**Methoxyindoleacetic acid**

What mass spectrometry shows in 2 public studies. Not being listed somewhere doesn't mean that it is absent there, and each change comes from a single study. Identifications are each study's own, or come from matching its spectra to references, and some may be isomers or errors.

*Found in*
* mother bulb (Corydalis yanhusuo) — 1 study
* son bulb (Corydalis yanhusuo) — 1 study
* fruit (Eriobotrya japonica) — 1 study

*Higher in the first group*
* maturity period vs expansion period — mother bulbs of field-grown Corydalis yanhusuo — 4.6x (n=3)
* maturity period vs expansion period — son bulbs of field-grown Corydalis yanhusuo — 2.6x (n=3)

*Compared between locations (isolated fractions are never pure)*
* son bulb vs mother bulb, expansion period — Corydalis yanhusuo — 1.5x higher (n=3)